**Equus caballus PTRH2 (peptidyl-tRNA hydrolase)**

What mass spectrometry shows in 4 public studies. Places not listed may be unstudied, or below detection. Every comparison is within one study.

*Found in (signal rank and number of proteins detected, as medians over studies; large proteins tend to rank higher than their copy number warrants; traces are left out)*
left ventricle: no. 1400 of 4500 (1 study)
right atrium: no. 1500 of 4800 (1 study)
right ventricle: no. 1600 of 4600 (1 study)
left atrium: no. 1700 of 4500 (1 study)
myofibroblasts: no. 1700 of 3200 (1 study)
articular cartilage: no. 1700 of 3000 (1 study)
superficial digital flexor tendon: no. 2200 of 4600 (1 study)
common digital extensor tendon: no. 2200 of 3800 (1 study)
deep digital flexor tendon: no. 2300 of 3900 (1 study)